## Sf3b6, Splicing factor 3B subunit 6, Drosophila melanogaster

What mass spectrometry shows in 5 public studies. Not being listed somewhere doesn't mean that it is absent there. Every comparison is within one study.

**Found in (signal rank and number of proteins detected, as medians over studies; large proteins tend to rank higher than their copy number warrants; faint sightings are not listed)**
prepupa [no. 4300 of 6900 (1 study)]

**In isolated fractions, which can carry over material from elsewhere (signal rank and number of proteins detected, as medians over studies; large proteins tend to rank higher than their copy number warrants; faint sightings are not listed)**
embryo, nucleus [no. 540 of 3600 (1 study)]
L2-4 cells, chromatin [no. 990 of 3400 (1 study)]
L2-4 cells, final pellet [no. 990 of 3300 (1 study)]

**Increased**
dissected guts of adult female Drosophila melanogaster | P. entomophila infection (16 h) vs uninfected | 1.7-fold (n=5)

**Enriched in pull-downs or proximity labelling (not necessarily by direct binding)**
oligo-dT polyA+ RNA pull-downs from Drosophila S2 cells | UV crosslinked vs non-crosslinked | 4.9-fold (n=3)